== Rattus norvegicus Phc3 – Polyhomeotic homolog 3 [A0A0G2K2B0] ==

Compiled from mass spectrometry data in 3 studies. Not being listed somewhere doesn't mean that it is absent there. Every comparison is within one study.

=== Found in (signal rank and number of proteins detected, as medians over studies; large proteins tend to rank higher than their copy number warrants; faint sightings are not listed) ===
- NR8383 cells | rank 1300 of 6000 (1 study)
- bone marrow mesenchymal stromal cells | rank 5000 of 7300 (1 study)
- INS-1E cells | rank 6200 of 10000 (1 study)

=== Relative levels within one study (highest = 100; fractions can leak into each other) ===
- fractions of INS-1E cells: nucleus 100, membranes 46, whole 23, cytoplasm 5

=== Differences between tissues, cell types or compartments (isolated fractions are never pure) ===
- Rattus norvegicus INS-1E cells; nucleus vs total lysate: 4x higher (n=3)